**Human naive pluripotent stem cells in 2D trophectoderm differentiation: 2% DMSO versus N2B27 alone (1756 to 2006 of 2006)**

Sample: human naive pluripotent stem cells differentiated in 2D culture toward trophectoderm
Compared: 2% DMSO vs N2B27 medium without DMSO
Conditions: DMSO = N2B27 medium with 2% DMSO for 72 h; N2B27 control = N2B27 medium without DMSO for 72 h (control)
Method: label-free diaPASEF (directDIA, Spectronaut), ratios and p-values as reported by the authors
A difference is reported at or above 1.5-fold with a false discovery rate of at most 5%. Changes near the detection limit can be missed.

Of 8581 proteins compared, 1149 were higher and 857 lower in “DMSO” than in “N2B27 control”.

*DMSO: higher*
gene name	protein id	protein	fold change
CD46	P15529	Membrane cofactor protein	1.6×
MAN1A1	P33908	Mannosyl-oligosaccharide 1,2-alpha-mannosidase IA	1.6×
IGSF3	O75054	Immunoglobulin superfamily member 3	1.6×
MYO5B	Q9ULV0	Unconventional myosin-Vb	1.6×
INPP4A	Q96PE3	Inositol polyphosphate-4-phosphatase type I A	1.6×
EFNB2	P52799	Ephrin-B2	1.6×
MANBA	O00462	Beta-mannosidase	1.6×
SLC35B2	Q8TB61	Adenosine 3'-phospho 5'-phosphosulfate transporter 1	1.6×
ACVR1	Q04771	Activin receptor type-1	1.6×
POFUT2	Q9Y2G5	GDP-fucose protein O-fucosyltransferase 2	1.6×
CIRBP	Q14011	Cold-inducible RNA-binding protein	1.6×
USP43	Q70EL4	Ubiquitin carboxyl-terminal hydrolase 43	1.6×
WASF2	Q9Y6W5	Actin-binding protein WASF2	1.6×
RB1	P06400	Retinoblastoma-associated protein	1.6×
TIMP1	P01033	Metalloproteinase inhibitor 1	1.6×
VTI1B	Q9UEU0	Vesicle transport through interaction with t-SNAREs homolog 1B	1.6×
ERBB2	P04626	Receptor tyrosine-protein kinase erbB-2	1.6×
CIZ1	Q9ULV3	Cip1-interacting zinc finger protein	1.6×
ERO1A	Q96HE7	ERO1-like protein alpha	1.6×
MAVS	Q7Z434	Mitochondrial antiviral-signaling protein	1.6×
MARVELD2	Q8N4S9	MARVEL domain-containing protein 2	1.6×
SKIC3	Q6PGP7	Superkiller complex protein 3	1.6×
PYGO2	Q9BRQ0	Pygopus homolog 2	1.6×
NAT1	P18440	Arylamine N-acetyltransferase 1	1.6×
NEFL	P07196	Neurofilament light polypeptide	1.6×
PEDS1	A5PLL7	Plasmanylethanolamine desaturase 1	1.6×
CCNY	Q8ND76	Cyclin-Y	1.6×
ATP2C1	P98194	Calcium-transporting ATPase type 2C member 1	1.6×
YAP1	P46937	Transcriptional coactivator YAP1	1.6×
SPG11	Q96JI7	Spatacsin	1.6×
MSI2	Q96DH6	RNA-binding protein Musashi homolog 2	1.6×
TYSND1	Q2T9J0	Peroxisomal leader peptide-processing protease	1.6×
HS6ST1	O60243	Heparan-sulfate 6-O-sulfotransferase 1	1.6×
EXOC7	Q9UPT5	Exocyst complex component 7	1.6×
TMEM30B	Q3MIR4	Cell cycle control protein 50B	1.6×
EXOC4	Q96A65	Exocyst complex component 4	1.6×
KCTD18	Q6PI47	BTB/POZ domain-containing protein KCTD18	1.6×
GUK1	Q16774	Guanylate kinase	1.6×
CPEB2	Q7Z5Q1	Cytoplasmic polyadenylation element-binding protein 2	1.6×
OSTF1	Q92882	Osteoclast-stimulating factor 1	1.6×
NFKB1	P19838	Nuclear factor NF-kappa-B p105 subunit	1.6×
RTN4IP1	Q8WWV3	NAD(P)H oxidoreductase RTN4IP1, mitochondrial	1.6×
KIF5B	P33176	Kinesin-1 heavy chain	1.6×
FAM3A	P98173	Protein FAM3A	1.6×
NAXE	Q8NCW5	NAD(P)H-hydrate epimerase	1.6×
RALB	P11234	Ras-related protein Ral-B	1.6×
BRAF	P15056	Serine/threonine-protein kinase B-raf	1.6×
DPY19L4	Q7Z388	Probable C-mannosyltransferase DPY19L4	1.6×
ZFYVE16	Q7Z3T8	Zinc finger FYVE domain-containing protein 16	1.6×
NPC1	O15118	NPC intracellular cholesterol transporter 1	1.6×
TRAPPC1	Q9Y5R8	Trafficking protein particle complex subunit 1	1.6×
AAK1	Q2M2I8	AP2-associated protein kinase 1	1.6×
WDR41	Q9HAD4	WD repeat-containing protein 41	1.6×
MOV10	Q9HCE1	Helicase MOV-10	1.6×
CDC42SE1	Q9NRR8	CDC42 small effector protein 1	1.6×
PLS1	Q14651	Plastin-1	1.6×
FHOD1	Q9Y613	FH1/FH2 domain-containing protein 1	1.6×
ATP6V0A1	Q93050	V-type proton ATPase 116 kDa subunit a 1	1.6×
DENND6A	Q8IWF6	Protein DENND6A	1.6×
CASK	O14936	Peripheral plasma membrane protein CASK	1.6×
SERINC1	Q9NRX5	Serine incorporator 1	1.6×
TIMP2	P16035	Metalloproteinase inhibitor 2	1.6×
MAGEB2	O15479	Melanoma-associated antigen B2	1.6×
RAB27A	P51159	Ras-related protein Rab-27A	1.6×
GAB2	Q9UQC2	GRB2-associated-binding protein 2	1.6×
FBXO22	Q8NEZ5	F-box only protein 22	1.6×
IFT88	Q13099	Intraflagellar transport protein 88 homolog	1.6×
RAP2A	P10114	Ras-related protein Rap-2a	1.6×
TAMM41	Q96BW9	Phosphatidate cytidylyltransferase, mitochondrial	1.6×
ELP1	O95163	Elongator complex protein 1	1.6×
NMRAL1	Q9HBL8	NmrA-like family domain-containing protein 1	1.6×
FBXO6	Q9NRD1	F-box only protein 6	1.6×
MPP1	Q00013	55 kDa erythrocyte membrane protein	1.6×
MYO6	Q9UM54	Unconventional myosin-VI	1.6×
HSPG2	P98160	Basement membrane-specific heparan sulfate proteoglycan core protein	1.6×
XPC	Q01831	DNA repair protein complementing XP-C cells	1.6×
STARD3NL	O95772	STARD3 N-terminal-like protein	1.6×
JDP2	Q8WYK2	Jun dimerization protein 2	1.6×
C1orf198	Q9H425	Uncharacterized protein C1orf198	1.6×
KRT18	P05783	Keratin, type I cytoskeletal 18	1.6×
ARHGAP27	Q6ZUM4	Rho GTPase-activating protein 27	1.6×
IDI1	Q13907	Isopentenyl-diphosphate Delta-isomerase 1	1.6×
NMU	P48645	Neuromedin-U	1.6×
CAPNS1	P04632	Calpain small subunit 1	1.6×
SLC25A21	Q9BQT8	Mitochondrial 2-oxodicarboxylate carrier	1.6×
TTC12	Q9H892	Tetratricopeptide repeat protein 12	1.6×
CAB39L	Q9H9S4	Calcium-binding protein 39-like	1.6×
CMAS	Q8NFW8	N-acylneuraminate cytidylyltransferase	1.6×
ABI1	Q8IZP0	Abl interactor 1	1.6×
CC2D1B	Q5T0F9	Coiled-coil and C2 domain-containing protein 1B	1.6×
WASH3P/WASH2P	C4AMC7	Putative WAS protein family homolog 3	1.6×
FARP2	O94887	FERM, ARHGEF and pleckstrin domain-containing protein 2	1.6×
TRAPPC4	Q9Y296	Trafficking protein particle complex subunit 4	1.6×
SLC35B3	Q9H1N7	Adenosine 3'-phospho 5'-phosphosulfate transporter 2	1.6×
RIPK1	Q13546	Receptor-interacting serine/threonine-protein kinase 1	1.6×
CDK19	Q9BWU1	Cyclin-dependent kinase 19	1.6×
TAX1BP3	O14907	Tax1-binding protein 3	1.6×
BAZ1A	Q9NRL2	Bromodomain adjacent to zinc finger domain protein 1A	1.6×
GOLGA1	Q92805	Golgin subfamily A member 1	1.6×
MZT2B	Q6NZ67	Mitotic-spindle organizing protein 2B	1.6×
FBXO38	Q6PIJ6	F-box only protein 38	1.6×
NAGLU	P54802	Alpha-N-acetylglucosaminidase	1.6×
GPATCH11	Q8N954	G patch domain-containing protein 11	1.6×
B4GALT7	Q9UBV7	Beta-1,4-galactosyltransferase 7	1.6×
MTMR1	Q13613	Phosphatidylinositol-3-phosphate phosphatase MTMR1	1.6×
PEG10	Q86TG7	Retrotransposon-derived protein PEG10	1.6×
SYNE1	Q8NF91	Nesprin-1	1.6×
DCAF11	Q8TEB1	DDB1- and CUL4-associated factor 11	1.6×
ANK3	Q12955	Ankyrin-3	1.6×
ACLY	P53396	ATP-citrate synthase	1.6×
PDPK2P	Q6A1A2	Putative 3-phosphoinositide-dependent protein kinase 2	1.6×
NT5C3A	Q9H0P0	Cytosolic 5'-nucleotidase 3A	1.6×
PSMB10	P40306	Proteasome subunit beta type-10	1.6×
EXOC2	Q96KP1	Exocyst complex component 2	1.6×
GAMT	Q14353	Guanidinoacetate N-methyltransferase	1.6×
CAMSAP3	Q9P1Y5	Calmodulin-regulated spectrin-associated protein 3	1.5×
CTSL	P07711	Procathepsin L	1.5×
LRRC28	Q86X40	Leucine-rich repeat-containing protein 28	1.5×
STX8	Q9UNK0	Syntaxin-8	1.5×
HEXD	Q8WVB3	Hexosaminidase D	1.5×
ZNF512B	Q96KM6	Zinc finger protein 512B	1.5×
OPA1	O60313	Dynamin-like GTPase OPA1, mitochondrial	1.5×
CNNM3	Q8NE01	Metal transporter CNNM3	1.5×
MED13	Q9UHV7	Mediator of RNA polymerase II transcription subunit 13	1.5×
REL	Q04864	Proto-oncogene c-Rel	1.5×
DDRGK1	Q96HY6	DDRGK domain-containing protein 1	1.5×
TOM1L1	O75674	TOM1-like protein 1	1.5×
GNAS	Q5JWF2	Guanine nucleotide-binding protein G(s) subunit alpha isoforms XLas	1.5×
SOX15	O60248	Transcription factor SOX-15	1.5×
COASY	Q13057	Bifunctional coenzyme A synthase	1.5×
AAMDC	Q9H7C9	Mth938 domain-containing protein	1.5×
SELENOW	P63302	Selenoprotein W	1.5×
SMARCA1	P28370	SWI/SNF-related matrix-associated actin-dependent regulator of chromatin subfamily A member 1	1.5×
POFUT1	Q9H488	GDP-fucose protein O-fucosyltransferase 1	1.5×
SGPP1	Q9BX95	Sphingosine-1-phosphate phosphatase 1	1.5×
UGGT2	Q9NYU1	UDP-glucose:glycoprotein glucosyltransferase 2	1.5×
SESN3	P58005	Sestrin-3	1.5×
SNCG	O76070	Gamma-synuclein	1.5×
RASA1	P20936	Ras GTPase-activating protein 1	1.5×
ZNF740	Q8NDX6	Zinc finger protein 740	1.5×
PCYT2	Q99447	Ethanolamine-phosphate cytidylyltransferase	1.5×
CYFIP1	Q7L576	Cytoplasmic FMR1-interacting protein 1	1.5×
OPTN	Q96CV9	Optineurin	1.5×
ELP4	Q96EB1	Elongator complex protein 4	1.5×
BLOC1S6	Q9UL45	Biogenesis of lysosome-related organelles complex 1 subunit 6	1.5×
FIGNL2	A6NMB9	Fidgetin-like protein 2	1.5×
GOLGB1	Q14789	Golgin subfamily B member 1	1.5×
SH3BGRL	O75368	Adapter SH3BGRL	1.5×
SORL1	Q92673	Sortilin-related receptor	1.5×
YIPF5	Q969M3	Protein YIPF5	1.5×
RUFY2	Q8WXA3	RUN and FYVE domain-containing protein 2	1.5×
SELENBP1	Q13228	Methanethiol oxidase	1.5×
WWC3	Q9ULE0	Protein WWC3	1.5×
SLC20A2	Q08357	Sodium-dependent phosphate transporter 2	1.5×
ETFDH	Q16134	Electron transfer flavoprotein-ubiquinone oxidoreductase, mitochondrial	1.5×
NAB2	Q15742	NGFI-A-binding protein 2	1.5×
RAB14	P61106	Ras-related protein Rab-14	1.5×
AGK	Q53H12	Acylglycerol kinase, mitochondrial	1.5×
GAK	O14976	Cyclin-G-associated kinase	1.5×
LMAN2	Q12907	Vesicular integral-membrane protein VIP36	1.5×
DOCK5	Q9H7D0	Dedicator of cytokinesis protein 5	1.5×
CLCN3	P51790	H(+)/Cl(-) exchange transporter 3	1.5×
KIF3A	Q9Y496	Kinesin-like protein KIF3A	1.5×
PDCD6IP	Q8WUM4	Programmed cell death 6-interacting protein	1.5×
COPS7A	Q9UBW8	COP9 signalosome complex subunit 7a	1.5×
CDCP1	Q9H5V8	CUB domain-containing protein 1	1.5×
APAF1	O14727	Apoptotic protease-activating factor 1	1.5×
SPRYD7	Q5W111	SPRY domain-containing protein 7	1.5×
PICK1	Q9NRD5	PRKCA-binding protein	1.5×
TLCD4	Q96MV1	TLC domain-containing protein 4	1.5×
PLA2G15	Q8NCC3	Lysosomal phospholipase A and acyltransferase	1.5×
KLHL26	Q53HC5	Kelch-like protein 26	1.5×
ABI2	Q9NYB9	Abl interactor 2	1.5×
PGGT1B	P53609	Geranylgeranyl transferase type-1 subunit beta	1.5×
VPS33B	Q9H267	Vacuolar protein sorting-associated protein 33B	1.5×
SESN1	Q9Y6P5	Sestrin-1	1.5×
RPS6KA5	O75582	Ribosomal protein S6 kinase alpha-5	1.5×
PEX2	P28328	Peroxisome biogenesis factor 2	1.5×
CHST14	Q8NCH0	Carbohydrate sulfotransferase 14	1.5×
ATMIN	O43313	ATM interactor	1.5×
IMPACT	Q9P2X3	Protein IMPACT	1.5×
TMEM168	Q9H0V1	Transmembrane protein 168	1.5×
UBE2D1	P51668	Ubiquitin-conjugating enzyme E2 D1	1.5×
ARF5	P84085	ADP-ribosylation factor 5	1.5×
PRR15	Q8IV56	Proline-rich protein 15	1.5×
RETSAT	Q6NUM9	All-trans-retinol 13,14-reductase	1.5×
PTEN	P60484	Phosphatidylinositol 3,4,5-trisphosphate 3-phosphatase and dual-specificity protein phosphatase PTEN	1.5×
ACSF3	Q4G176	Malonate--CoA ligase ACSF3, mitochondrial	1.5×
ARL6	Q9H0F7	ADP-ribosylation factor-like protein 6	1.5×
PIK3C3	Q8NEB9	Phosphatidylinositol 3-kinase catalytic subunit type 3	1.5×
MAP7D2	Q96T17	MAP7 domain-containing protein 2	1.5×
TMED7	Q9Y3B3	Transmembrane emp24 domain-containing protein 7	1.5×
CPS1	P31327	Carbamoyl-phosphate synthase [ammonia], mitochondrial	1.5×
RNF135	Q8IUD6	E3 ubiquitin-protein ligase RNF135	1.5×
RO60	P10155	RNA-binding protein RO60	1.5×
HPS3	Q969F9	BLOC-2 complex member HPS3	1.5×
FBXL8	Q96CD0	F-box/LRR-repeat protein 8	1.5×
PIK3R2	O00459	Phosphatidylinositol 3-kinase regulatory subunit beta	1.5×
TRAPPC6B	Q86SZ2	Trafficking protein particle complex subunit 6B	1.5×
RADIL	Q96JH8	Ras-associating and dilute domain-containing protein	1.5×
IREB2	P48200	Iron-responsive element-binding protein 2	1.5×
SYN2	Q92777	Synapsin-2	1.5×
LARP7	Q4G0J3	La-related protein 7	1.5×
ALDH4A1	P30038	Delta-1-pyrroline-5-carboxylate dehydrogenase, mitochondrial	1.5×
LAMTOR2	Q9Y2Q5	Ragulator complex protein LAMTOR2	1.5×
GSTM2	P28161	Glutathione S-transferase Mu 2	1.5×
FGF13	Q92913	Fibroblast growth factor 13	1.5×
GRHPR	Q9UBQ7	Glyoxylate reductase/hydroxypyruvate reductase	1.5×
ASPH	Q12797	Aspartyl/asparaginyl beta-hydroxylase	1.5×
CCDC22	O60826	Coiled-coil domain-containing protein 22	1.5×
HMG20B	Q9P0W2	SWI/SNF-related matrix-associated actin-dependent regulator of chromatin subfamily E member 1-related	1.5×
NTAQ1	Q96HA8	Protein N-terminal glutamine amidohydrolase	1.5×
OSBPL3	Q9H4L5	Oxysterol-binding protein-related protein 3	1.5×
HPF1	Q9NWY4	Histone PARylation factor 1	1.5×
SREBF2	Q12772	Sterol regulatory element-binding protein 2	1.5×
LDAH	Q9H6V9	Lipid droplet-associated hydrolase	1.5×
ARHGAP5	Q13017	Rho GTPase-activating protein 5	1.5×
TMED5	Q9Y3A6	Transmembrane emp24 domain-containing protein 5	1.5×
CCDC25	Q86WR0	Coiled-coil domain-containing protein 25	1.5×
FTO	Q9C0B1	Alpha-ketoglutarate-dependent dioxygenase FTO	1.5×
ATP23	Q9Y6H3	Mitochondrial inner membrane protease ATP23 homolog	1.5×
BRK1	Q8WUW1	Protein BRICK1	1.5×
GAS2L3	Q86XJ1	GAS2-like protein 3	1.5×
KIAA0319L	Q8IZA0	Dyslexia-associated protein KIAA0319-like protein	1.5×
NDUFA4	O00483	Cytochrome c oxidase subunit NDUFA4	1.5×
RANBP10	Q6VN20	Ran-binding protein 10	1.5×
FKBP3	Q00688	Peptidyl-prolyl cis-trans isomerase FKBP3	1.5×
WDR54	Q9H977	WD repeat-containing protein 54	1.5×
RMC1	Q96DM3	Regulator of MON1-CCZ1 complex	1.5×
SMCHD1	A6NHR9	Structural maintenance of chromosomes flexible hinge domain-containing protein 1	1.5×
KIFAP3	Q92845	Kinesin-associated protein 3	1.5×
PHIP	Q8WWQ0	PH-interacting protein	1.5×
EBP	Q15125	3-beta-hydroxysteroid-Delta(8),Delta(7)-isomerase	1.5×
SRSF12	Q8WXF0	Serine/arginine-rich splicing factor 12	1.5×
CUL4B	Q13620	Cullin-4B	1.5×
FCSK	Q8N0W3	L-fucose kinase	1.5×
CRYZL1	O95825	Quinone oxidoreductase-like protein 1	1.5×
MIB2	Q96AX9	E3 ubiquitin-protein ligase MIB2	1.5×
PDGFA	P04085	Platelet-derived growth factor subunit A	1.5×
AP1M1	Q9BXS5	AP-1 complex subunit mu-1	1.5×
SELENOO	Q9BVL4	Protein adenylyltransferase SelO, mitochondrial	1.5×
PIGQ	Q9BRB3	Phosphatidylinositol N-acetylglucosaminyltransferase subunit Q	1.5×
DLG1	Q12959	Disks large homolog 1	1.5×
ACAT2	Q9BWD1	Acetyl-CoA acetyltransferase, cytosolic	1.5×
SDCCAG8	Q86SQ7	Serologically defined colon cancer antigen 8	1.5×
PURA	Q00577	Transcriptional activator protein Pur-alpha	1.5×
EXTL2	Q9UBQ6	Exostosin-like 2	1.5×
ATP7A	Q04656	Copper-transporting ATPase 1	1.5×
TMEM164	Q5U3C3	Transmembrane protein 164	1.5×
THNSL1	Q8IYQ7	Threonine synthase-like 1	1.5×
PLCD3	Q8N3E9	1-phosphatidylinositol 4,5-bisphosphate phosphodiesterase delta-3	1.5×